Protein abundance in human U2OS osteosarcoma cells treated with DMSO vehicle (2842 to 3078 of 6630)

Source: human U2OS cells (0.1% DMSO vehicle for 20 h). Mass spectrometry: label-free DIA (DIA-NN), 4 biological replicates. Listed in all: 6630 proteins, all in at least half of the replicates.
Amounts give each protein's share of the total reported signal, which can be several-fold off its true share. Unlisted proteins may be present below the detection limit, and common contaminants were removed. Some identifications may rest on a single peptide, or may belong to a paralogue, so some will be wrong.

2842. TIMM23 Mitochondrial import inner membrane translocase subunit Tim23 | 52 ppm
2843. AASDHPPT L-aminoadipate-semialdehyde dehydrogenase-phosphopantetheinyl transferase | 52 ppm
2844. BLOC1S3 Biogenesis of lysosome-related organelles complex 1 subunit 3 | 52 ppm
2845. ABHD10 Palmitoyl-protein thioesterase ABHD10, mitochondrial | 52 ppm
2846. VPS33B Vacuolar protein sorting-associated protein 33B | 52 ppm
2847. LSG1 Large subunit GTPase 1 homolog | 52 ppm
2848. WIPI2 WD repeat domain phosphoinositide-interacting protein 2 | 52 ppm
2849. MGAT2 Alpha-1,6-mannosyl-glycoprotein 2-beta-N-acetylglucosaminyltransferase | 52 ppm
2850. MRPL21 Large ribosomal subunit protein bL21m | 52 ppm
2851. RAD18 E3 ubiquitin-protein ligase RAD18 | 52 ppm
2852. MIB1 E3 ubiquitin-protein ligase MIB1 | 52 ppm
2853. EEFSEC Selenocysteine-specific elongation factor | 52 ppm
2854. ELMO2 Engulfment and cell motility protein 2 | 52 ppm
2855. SMTN Smoothelin | 52 ppm
2856. CNOT11 CCR4-NOT transcription complex subunit 11 | 51 ppm
2857. PHAX Phosphorylated adapter RNA export protein | 51 ppm
2858. PDPR Pyruvate dehydrogenase phosphatase regulatory subunit, mitochondrial | 51 ppm
2859. ELP3 Elongator complex protein 3 | 51 ppm
2860. BLM RecQ-like DNA helicase BLM | 51 ppm
2861. PPIG Peptidyl-prolyl cis-trans isomerase G | 51 ppm
2862. MRPS34 Small ribosomal subunit protein mS34 | 51 ppm
2863. MTA3 Metastasis-associated protein MTA3 | 51 ppm
2864. STX12 Syntaxin-12 | 51 ppm
2865. NDE1 Nuclear distribution protein nudE homolog 1 | 51 ppm
2866. NDUFS4 NADH dehydrogenase [ubiquinone] iron-sulfur protein 4, mitochondrial | 51 ppm
2867. ARHGAP5 Rho GTPase-activating protein 5 | 51 ppm
2868. PYM1 Partner of Y14 and mago | 51 ppm
2869. URI1 Unconventional prefoldin RPB5 interactor 1 | 51 ppm
2870. TBC1D1 TBC1 domain family member 1 | 51 ppm
2871. PIKFYVE 1-phosphatidylinositol 3-phosphate 5-kinase | 51 ppm
2872. SEC14L2 SEC14-like protein 2 | 51 ppm
2873. RNASEH2C Ribonuclease H2 subunit C | 51 ppm
2874. REPS1 RalBP1-associated Eps domain-containing protein 1 | 51 ppm
2875. FAM114A1 Protein NOXP20 | 51 ppm
2876. SMARCD2 SWI/SNF-related matrix-associated actin-dependent regulator of chromatin subfamily D member 2 | 51 ppm
2877. DNAJB4 DnaJ homolog subfamily B member 4 | 51 ppm
2878. SRA1 Steroid receptor RNA activator 1 | 51 ppm
2879. ATP6V0C V-type proton ATPase 16 kDa proteolipid subunit c | 51 ppm
2880. NOC3L Nucleolar complex protein 3 homolog | 51 ppm
2881. BABAM1 BRISC and BRCA1-A complex member 1 | 51 ppm
2882. UNC93B1 Protein unc-93 homolog B1 | 51 ppm
2883. SMAP1 Stromal membrane-associated protein 1 | 51 ppm
2884. EMC6 ER membrane protein complex subunit 6 | 51 ppm
2885. YME1L1 ATP-dependent zinc metalloprotease YME1L1 | 51 ppm
2886. LRWD1 Leucine-rich repeat and WD repeat-containing protein 1 | 51 ppm
2887. TMEM230 Transmembrane protein 230 | 51 ppm
2888. PNKP Bifunctional polynucleotide phosphatase/kinase | 51 ppm
2889. CDH2 Cadherin-2 | 50 ppm
2890. TUBGCP2 Gamma-tubulin complex component 2 | 50 ppm
2891. HSP90AA4P Putative heat shock protein HSP 90-alpha A4 | 50 ppm
2892. MTX2 Metaxin-2 | 50 ppm
2893. AKAP8 A-kinase anchor protein 8 | 50 ppm
2894. CUL5 Cullin-5 | 50 ppm
2895. MAP1S Microtubule-associated protein 1S | 50 ppm
2896. YIPF3 Protein YIPF3 | 50 ppm
2897. ZNF512 Zinc finger protein 512 | 50 ppm
2898. POLR1B DNA-directed RNA polymerase I subunit RPA2 | 50 ppm
2899. STRBP Spermatid perinuclear RNA-binding protein | 50 ppm
2900. GALNT7 N-acetylgalactosaminyltransferase 7 | 50 ppm
2901. ACOX3 Peroxisomal acyl-coenzyme A oxidase 3 | 50 ppm
2902. DCXR L-xylulose reductase | 50 ppm
2903. GFM1 Elongation factor G, mitochondrial | 50 ppm
2904. IRAK4 Interleukin-1 receptor-associated kinase 4 | 50 ppm
2905. LACTB2 Endoribonuclease LACTB2 | 50 ppm
2906. MAPRE3 Microtubule-associated protein RP/EB family member 3 | 50 ppm
2907. PLCB3 1-phosphatidylinositol 4,5-bisphosphate phosphodiesterase beta-3 | 50 ppm
2908. NUP160 Nuclear pore complex protein Nup160 | 50 ppm
2909. HDAC7 Histone deacetylase 7 | 50 ppm
2910. MRPS24 Small ribosomal subunit protein uS3m | 50 ppm
2911. UBE2A Ubiquitin-conjugating enzyme E2 A | 50 ppm
2912. PPP4R1 Serine/threonine-protein phosphatase 4 regulatory subunit 1 | 50 ppm
2913. NDUFB7 NADH dehydrogenase [ubiquinone] 1 beta subcomplex subunit 7 | 50 ppm
2914. TRIP11 Thyroid receptor-interacting protein 11 | 49 ppm
2915. MRPL49 Large ribosomal subunit protein mL49 | 49 ppm
2916. LETM1 Mitochondrial proton/calcium exchanger protein | 49 ppm
2917. SRP19 Signal recognition particle 19 kDa protein | 49 ppm
2918. SNX9 Sorting nexin-9 | 49 ppm
2919. SLFN5 Schlafen family member 5 | 49 ppm
2920. PPP2CB Serine/threonine-protein phosphatase 2A catalytic subunit beta isoform | 49 ppm
2921. SORBS3 Vinexin | 49 ppm
2922. ARFIP1 Arfaptin-1 | 49 ppm
2923. SCPEP1 Retinoid-inducible serine carboxypeptidase | 49 ppm
2924. DNASE2 Deoxyribonuclease-2-alpha | 49 ppm
2925. SCAMP2 Secretory carrier-associated membrane protein 2 | 49 ppm
2926. MRPL38 Large ribosomal subunit protein mL38 | 49 ppm
2927. RNF40 E3 ubiquitin-protein ligase BRE1B | 49 ppm
2928. ANKFY1 Rabankyrin-5 | 49 ppm
2929. SNTB2 Beta-2-syntrophin | 49 ppm
2930. CWF19L1 CWF19-like protein 1 | 49 ppm
2931. MRPS26 Small ribosomal subunit protein mS26 | 49 ppm
2932. NLRP2 NACHT, LRR and PYD domains-containing protein 2 | 49 ppm
2933. PDXP Chronophin | 49 ppm
2934. CASK Peripheral plasma membrane protein CASK | 49 ppm
2935. DPCD Protein DPCD | 49 ppm
2936. USP8 Ubiquitin carboxyl-terminal hydrolase 8 | 49 ppm
2937. TMED2 Transmembrane emp24 domain-containing protein 2 | 49 ppm
2938. SELENOH Selenoprotein H | 49 ppm
2939. PIH1D1 PIH1 domain-containing protein 1 | 49 ppm
2940. CEP55 Centrosomal protein of 55 kDa | 49 ppm
2941. GOLGA3 Golgin subfamily A member 3 | 49 ppm
2942. DCTN6 Dynactin subunit 6 | 49 ppm
2943. SLC1A4 Neutral amino acid transporter A | 49 ppm
2944. MRPL46 Large ribosomal subunit protein mL46 | 49 ppm
2945. DOCK7 Dedicator of cytokinesis protein 7 | 49 ppm
2946. ANTXR1 Anthrax toxin receptor 1 | 49 ppm
2947. TUBGCP3 Gamma-tubulin complex component 3 | 48 ppm
2948. CLU Clusterin | 48 ppm
2949. SIPA1 Signal-induced proliferation-associated protein 1 | 48 ppm
2950. CCDC93 Coiled-coil domain-containing protein 93 | 48 ppm
2951. TEX264 Testis-expressed protein 264 | 48 ppm
2952. SMPDL3B Acid sphingomyelinase-like phosphodiesterase 3b | 48 ppm
2953. NDUFS5 NADH dehydrogenase [ubiquinone] iron-sulfur protein 5 | 48 ppm
2954. SCAF8 SR-related and CTD-associated factor 8 | 48 ppm
2955. RASA1 Ras GTPase-activating protein 1 | 48 ppm
2956. SPG21 Maspardin | 48 ppm
2957. UBFD1 Ubiquitin domain-containing protein UBFD1 | 48 ppm
2958. DDX50 ATP-dependent RNA helicase DDX50 | 48 ppm
2959. ATG7 Ubiquitin-like modifier-activating enzyme ATG7 | 48 ppm
2960. AAMP Angio-associated migratory cell protein | 48 ppm
2961. CCDC25 Coiled-coil domain-containing protein 25 | 48 ppm
2962. NUP43 Nucleoporin Nup43 | 48 ppm
2963. OTUD6B Deubiquitinase OTUD6B | 48 ppm
2964. NDUFA13 NADH dehydrogenase [ubiquinone] 1 alpha subcomplex subunit 13 | 48 ppm
2965. FIP1L1 Pre-mRNA 3'-end-processing factor FIP1 | 48 ppm
2966. SEC24D Protein transport protein Sec24D | 48 ppm
2967. RUNX2 Runt-related transcription factor 2 | 48 ppm
2968. TNRC6B Trinucleotide repeat-containing gene 6B protein | 48 ppm
2969. NCAPG2 Condensin-2 complex subunit G2 | 48 ppm
2970. ATAD1 Outer mitochondrial transmembrane helix translocase | 48 ppm
2971. MBD3 Methyl-CpG-binding domain protein 3 | 48 ppm
2972. HLA-B HLA class I histocompatibility antigen, B alpha chain | 48 ppm
2973. LSM14A Protein LSM14 homolog A | 48 ppm
2974. MRPL23 Large ribosomal subunit protein uL23m | 48 ppm
2975. SMARCA5 SWI/SNF-related matrix-associated actin-dependent regulator of chromatin subfamily A member 5 | 48 ppm
2976. TIMM8A Mitochondrial import inner membrane translocase subunit Tim8 A | 48 ppm
2977. LAMC1 Laminin subunit gamma-1 | 48 ppm
2978. CHERP Calcium homeostasis endoplasmic reticulum protein | 48 ppm
2979. RPP25L Ribonuclease P protein subunit p25-like protein | 48 ppm
2980. FSD1 Fibronectin type III and SPRY domain-containing protein 1 | 48 ppm
2981. PIP4K2C Phosphatidylinositol 5-phosphate 4-kinase type-2 gamma | 48 ppm
2982. RBM42 RNA-binding protein 42 | 48 ppm
2983. UTP20 Small subunit processome component 20 homolog | 48 ppm
2984. CPSF4 Cleavage and polyadenylation specificity factor subunit 4 | 48 ppm
2985. RRAGA Ras-related GTP-binding protein A | 48 ppm
2986. OTULIN Ubiquitin thioesterase otulin | 48 ppm
2987. MCFD2 Multiple coagulation factor deficiency protein 2 | 48 ppm
2988. DCUN1D1 DCN1-like protein 1 | 48 ppm
2989. LIMD1 LIM domain-containing protein 1 | 48 ppm
2990. GINS4 DNA replication complex GINS protein SLD5 | 47 ppm
2991. MINDY3 Ubiquitin carboxyl-terminal hydrolase MINDY-3 | 47 ppm
2992. COL16A1 Collagen alpha-1(XVI) chain | 47 ppm
2993. MRPL27 Large ribosomal subunit protein bL27m | 47 ppm
2994. CHMP2A Charged multivesicular body protein 2a | 47 ppm
2995. LCLAT1 Lysocardiolipin acyltransferase 1 | 47 ppm
2996. GLB1 Beta-galactosidase | 47 ppm
2997. HAGH Hydroxyacylglutathione hydrolase, mitochondrial | 47 ppm
2998. YIPF5 Protein YIPF5 | 47 ppm
2999. GAMT Guanidinoacetate N-methyltransferase | 47 ppm
3000. NUP107 Nuclear pore complex protein Nup107 | 47 ppm
3001. RPRD2 Regulation of nuclear pre-mRNA domain-containing protein 2 | 47 ppm
3002. COPS7B COP9 signalosome complex subunit 7b | 47 ppm
3003. ETV6 Transcription factor ETV6 | 47 ppm
3004. POLR2H DNA-directed RNA polymerases I, II, and III subunit RPABC3 | 47 ppm
3005. LZTS2 Leucine zipper putative tumor suppressor 2 | 47 ppm
3006. KANSL1 KAT8 regulatory NSL complex subunit 1 | 47 ppm
3007. GFM2 Ribosome-releasing factor 2, mitochondrial | 47 ppm
3008. DDX20 Probable ATP-dependent RNA helicase DDX20 | 47 ppm
3009. SNCA Alpha-synuclein | 47 ppm
3010. SLIT1 Slit homolog 1 protein | 47 ppm
3011. ANKRD17 Ankyrin repeat domain-containing protein 17 | 47 ppm
3012. NF2 Merlin | 47 ppm
3013. PM20D2 Xaa-Arg dipeptidase | 47 ppm
3014. CHEK1 Serine/threonine-protein kinase Chk1 | 47 ppm
3015. TMEM126A Transmembrane protein 126A | 47 ppm
3016. FBXL18 F-box/LRR-repeat protein 18 | 47 ppm
3017. CNPY4 Protein canopy homolog 4 | 47 ppm
3018. PGK2 Phosphoglycerate kinase 2 | 47 ppm
3019. ARVCF Splicing regulator ARVCF | 47 ppm
3020. PRKCZ Protein kinase C zeta type | 47 ppm
3021. ANXA4 Annexin A4 | 47 ppm
3022. ARL2 ADP-ribosylation factor-like protein 2 | 47 ppm
3023. NDUFS7 NADH dehydrogenase [ubiquinone] iron-sulfur protein 7, mitochondrial | 47 ppm
3024. SEH1L Nucleoporin SEH1 | 47 ppm
3025. HSPA1L Heat shock 70 kDa protein 1-like | 47 ppm
3026. LPIN1 Phosphatidate phosphatase LPIN1 | 46 ppm
3027. ACADSB Short/branched chain specific acyl-CoA dehydrogenase, mitochondrial | 46 ppm
3028. HMMR Hyaluronan mediated motility receptor | 46 ppm
3029. GAR1 H/ACA ribonucleoprotein complex subunit 1 | 46 ppm
3030. GNL3 Guanine nucleotide-binding protein-like 3 | 46 ppm
3031. ROMO1 Reactive oxygen species modulator 1 | 46 ppm
3032. RNF2 E3 ubiquitin-protein ligase RING2 | 46 ppm
3033. IBA57 Iron-sulfur cluster assembly factor IBA57, mitochondrial | 46 ppm
3034. IFT25 Intraflagellar transport protein 25 homolog | 46 ppm
3035. KRI1 Protein KRI1 homolog | 46 ppm
3036. THOC3 THO complex subunit 3 | 46 ppm
3037. KLHDC4 Kelch domain-containing protein 4 | 46 ppm
3038. PAXX Protein PAXX | 46 ppm
3039. MTHFS 5-formyltetrahydrofolate cyclo-ligase | 46 ppm
3040. CLIP1 CAP-Gly domain-containing linker protein 1 | 46 ppm
3041. NHERF2 Na(+)/H(+) exchange regulatory cofactor NHE-RF2 | 46 ppm
3042. ABRACL Costars family protein ABRACL | 46 ppm
3043. SUPV3L1 ATP-dependent RNA helicase SUPV3L1, mitochondrial | 46 ppm
3044. PDP1 [Pyruvate dehydrogenase [acetyl-transferring]]-phosphatase 1, mitochondrial | 46 ppm
3045. PPP6R3 Serine/threonine-protein phosphatase 6 regulatory subunit 3 | 46 ppm
3046. ORC2 Origin recognition complex subunit 2 | 46 ppm
3047. HPCAL1 Hippocalcin-like protein 1 | 46 ppm
3048. RBM7 RNA-binding protein 7 | 46 ppm
3049. RFC1 Replication factor C subunit 1 | 46 ppm
3050. PRPF39 Pre-mRNA-processing factor 39 | 46 ppm
3051. KDM1A Lysine-specific histone demethylase 1A | 46 ppm
3052. RPUSD3 Mitochondrial mRNA pseudouridine synthase RPUSD3 | 46 ppm
3053. MIDEAS Mitotic deacetylase-associated SANT domain protein | 46 ppm
3054. RIMOC1 RAB7A-interacting MON1-CCZ1 complex subunit 1 | 46 ppm
3055. DPH2 2-(3-amino-3-carboxypropyl)histidine synthase subunit 2 | 46 ppm
3056. PYCR2 Pyrroline-5-carboxylate reductase 2 | 46 ppm
3057. RRP8 Ribosomal RNA-processing protein 8 | 46 ppm
3058. WASHC4 WASH complex subunit 4 | 46 ppm
3059. GUK1 Guanylate kinase | 46 ppm
3060. EXOSC7 Exosome complex component RRP42 | 46 ppm
3061. SMNDC1 Survival of motor neuron-related-splicing factor 30 | 46 ppm
3062. DIDO1 Death-inducer obliterator 1 | 46 ppm
3063. LYAR Cell growth-regulating nucleolar protein | 46 ppm
3064. USP47 Ubiquitin carboxyl-terminal hydrolase 47 | 46 ppm
3065. TLE3 Transducin-like enhancer protein 3 | 46 ppm
3066. CHD1L Chromodomain-helicase-DNA-binding protein 1-like | 45 ppm
3067. SPPL2A Signal peptide peptidase-like 2A | 45 ppm
3068. NCKIPSD NCK-interacting protein with SH3 domain | 45 ppm
3069. TRMT61A tRNA (adenine(58)-N(1))-methyltransferase catalytic subunit TRMT61A | 45 ppm
3070. PDLIM1 PDZ and LIM domain protein 1 | 45 ppm
3071. PPWD1 Peptidylprolyl isomerase domain and WD repeat-containing protein 1 | 45 ppm
3072. ELAC2 Zinc phosphodiesterase ELAC protein 2 | 45 ppm
3073. NUMB Protein numb homolog | 45 ppm
3074. BAZ2A Bromodomain adjacent to zinc finger domain protein 2A | 45 ppm
3075. MGST3 Glutathione S-transferase 3, mitochondrial | 45 ppm
3076. PRMT3 Protein arginine N-methyltransferase 3 | 45 ppm
3077. GPC1 Glypican-1 | 45 ppm
3078. PCYT2 Ethanolamine-phosphate cytidylyltransferase | 45 ppm